**Tc00.1047053506721.30 Calpain-like cysteine peptidase, putative, Trypanosoma cruzi [Q4D6J0]**

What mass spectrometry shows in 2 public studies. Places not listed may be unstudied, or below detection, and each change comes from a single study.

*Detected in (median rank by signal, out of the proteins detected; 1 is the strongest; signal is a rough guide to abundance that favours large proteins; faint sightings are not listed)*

  epimastigotes  no. 350 of 7500 (1 study)
  trypomastigotes  no. 560 of 3400 (1 study)
  amastigotes  no. 1300 of 4700 (1 study)
  cultured cells  no. 1000 of 1900 (1 study)
  cultured cells  no. 1400 of 1900 (1 study)

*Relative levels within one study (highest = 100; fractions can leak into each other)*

  epimastigotes 100, trypomastigotes 61, amastigotes 20

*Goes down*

  amastigote vs epimastigote stage, in Trypanosoma cruzi CL Brener parasites: 5.2× (n=8)